== Sus scrofa EXOC3L4, Exocyst complex component 3 like 4 ==

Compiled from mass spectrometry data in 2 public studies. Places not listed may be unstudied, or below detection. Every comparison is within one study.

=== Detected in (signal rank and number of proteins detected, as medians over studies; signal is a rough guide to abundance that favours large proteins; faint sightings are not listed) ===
- duodenum	#1400 of 3500 (1 study)
- jejunum	#1500 of 3500 (1 study)
- pancreas	#4400 of 6900 (1 study)